# Importin 7 (IPO7), Sus scrofa [I3LDM3]

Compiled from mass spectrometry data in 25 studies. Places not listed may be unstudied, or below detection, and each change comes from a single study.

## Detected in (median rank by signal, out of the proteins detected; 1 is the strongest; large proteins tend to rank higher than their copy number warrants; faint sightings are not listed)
  IPEC-J2 cells (Sus scrofa with Salmonella enterica)	#340 of 2100 (1 study)
  pituitary gland	#720 of 6400 (1 study)
  IPEC-J2 cells	#430 of 2000 (1 study)
  pancreatic ductal organoids	#910 of 8300 (1 study)
  endometrium	#900 of 5100 (1 study)
  anterior pituitary cells	#1000 of 6400 (1 study)
  jejunum (Sus scrofa domesticus with Porcine epidemic diarrhea virus)	#520 of 1300 (1 study)
  longissimus dorsi muscle	#1100 of 5100 (1 study)
  peripheral blood mononuclear cells	#840 of 2800 (1 study)
  pancreas	#1300 of 6500 (2 studies, 1100 to 1400)
  caudate nucleus	#1200 of 5100 (1 study)
  heart left ventricle	#1100 of 3500 (1 study)
  liver	#1400 of 5600 (1 study)
  jejunum	#720 of 1300 (1 study)
  lung	#1400 of 4600 (1 study)
  cerebral cortex	#1400 of 4600 (1 study)
  lung lower lobe	#1200 of 3200 (1 study)
  skeletal muscle	#1200 of 3000 (1 study)
  lung upper lobe	#1200 of 2900 (1 study)
  granulosa cells	#1400 of 3700 (2 studies, 840 to 2000)
  kidney	#1500 of 3300 (1 study)
  left ventricle	#1800 of 5000 (1 study)
  cecum	#1600 of 3500 (1 study)
  artery	#1300 of 2100 (1 study)
  lung	#1400 of 2400 (1 study)
  breast	#1300 of 2200 (1 study)
  right ventricle	#2100 of 5000 (1 study)
  fermented sausage (Sus scrofa with Lactococcus lactis)	#1300 of 1900 (1 study)
  heart	#1500 of 2400 (1 study)
  right atrium	#2300 of 5200 (1 study)
  left atrium	#2300 of 5200 (1 study)
  airway leukocytes	#1600 of 2400 (1 study)
  ileum	#2200 of 3300 (1 study)

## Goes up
  PEDV infection vs uninfected control — jejunum of 7-day-old piglets — 1.7-fold (n=7)